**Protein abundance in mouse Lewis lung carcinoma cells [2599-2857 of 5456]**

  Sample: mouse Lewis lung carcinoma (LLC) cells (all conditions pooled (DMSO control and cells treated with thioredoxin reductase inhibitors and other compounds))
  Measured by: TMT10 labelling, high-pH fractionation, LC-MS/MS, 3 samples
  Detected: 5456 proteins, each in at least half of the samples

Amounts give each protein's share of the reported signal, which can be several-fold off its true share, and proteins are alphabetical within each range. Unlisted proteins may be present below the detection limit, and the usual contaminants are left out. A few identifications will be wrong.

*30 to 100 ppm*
  Aasdhppt
  Abcb10
  Acp6
  Acsl6
  Actr10
  Adprs
  Agap1
  Ak4
  Akap1
  Aldh5a1
  Ankh
  Ano10
  Ap1s1
  Arpc5l
  Arsa
  Atox1
  Atp5me
  Atp5mk
  Atpaf1
  B2m
  Bag1
  Bcl2l13
  Btf3l4
  Cc2d1b
  Ccdc127
  Ccdc86
  Cdk6
  Cers5
  Cfl2
  Cirbp
  Cisd3
  Clptm1
  Cmss1
  Coa7
  Cog3
  Commd10
  Cops8
  Coq9
  Ctsa
  Dhrs7b
  Dhrs9
  Dok1
  Dph5
  Ehmt2
  Eif2b4
  Epb41l3
  Epdr1
  Erbin
  Ergic3
  Fam111a
  Fam210a
  Fis1
  Fkbp15
  Fto
  Gadd45gip1
  Galnt1
  Gatd3
  Gcdh
  Gfus
  Ggct
  Glce
  Glrx5
  Gm20431
  Gnpnat1
  Golga3
  Golph3
  Gopc
  Gpc1
  Gpkow
  Grhpr
  Grsf1
  Gstz1
  Gtf2f2
  Gtf3c3
  H2bc7/H2bc12/H2bc3/…
  Hacd3
  Haus3
  Hdhd2
  Heatr5a
  Helb
  Hexb
  Hmgn2
  Hpcal1
  Hspbp1
  Igbp1
  Imp4
  IntS13
  Ints2
  Ints7
  Ints9
  Iscu
  Itm2c
  Kif15
  Kif23
  Kif3a
  Kif3b
  Ldhb
  Lin7c
  Lpcat3
  Lrch3
  Lsm12
  Lyn
  Lypla2
  Map3k20
  Mapk14
  Med17
  Med20
  Mettl16
  Mettl3
  Mfsd10
  Micos10
  Mrm3
  Mrpl12
  Mrpl17
  Mrpl20
  Mrpl22
  Mrps10
  Mrps16
  Mrps2
  Mrps28
  Mrps6
  Mrrf
  Msi2
  Mta3
  Myadm
  Myd88
  Nanp
  Ncapg2
  Ncbp3
  Nck2
  Ncoa5
  Ndrg1
  Ndrg2
  Nepro
  Nfic
  Nipsnap2
  Nol9
  Nop9
  Nrp2
  Nt5dc2
  Nubp2
  Nucks1
  Nudt9
  Nup58
  Os9
  Osbpl3
  Osbpl9
  Otud4
  P3h1
  Pccb
  Pcyox1
  Pelo
  Pgrmc2
  Pgs1
  Phactr4
  Phc2
  Pi4ka
  Piezo1
  Pir
  Plau
  Plbd2
  Pold3
  Polr2g
  Ppp1cb
  Ppp1r21
  Ppwd1
  Prcc
  Prcp
  Prkab1
  Prkdc
  Ptbp2
  Pter
  Ptges
  QNG1
  Qtrt1
  Rab12
  Rabggta
  Raf1
  Recql5
  Rer1
  Rexo4
  Rictor
  Rint1
  Riox1
  Rnaseh2a
  Rpa2
  Rpp40
  Rps27a
  Rtkn
  Rwdd1
  Sbno1
  Scaf8
  Sec11a
  Sec62
  Sfr1
  Sh3bgrl3
  Sipa1l1
  Slc1a4
  Slc25a1
  Slc25a22
  Slc39a7
  Slc4a1ap
  Slc6a6
  Slirp
  Smarcad1
  Snrnp27
  Snrpg
  Sos1
  Sp1
  Sqstm1
  Srpk2
  Stat5b
  Strip1
  Syne1
  Taco1
  Tcirg1
  Tex2
  Timeless
  Tm9sf2
  Tmem263
  Tmem87a
  Tmsb10/Tmsb4x
  Tmx2
  Tor1aip2
  Tpp1
  Tradd
  Trappc3
  Trappc4
  Trappc6b
  Trmt2a
  Ttc39b
  Ttf1
  Tuba4a
  Tubgcp2
  Tut1
  Txlna
  Txndc17
  Ubl4a
  Ubl5
  Ubqln1
  Ubr1
  Uhrf2
  Urb2
  Usp3
  Usp34
  Usp36
  Usp48
  Usp8
  Utp23
  Utp3
  Vac14
  Vps26b
  Wdr4
  Wdr77
  Wdr89
  Wdr91
  Ythdf1
  Zbtb8os
  Zc2hc1a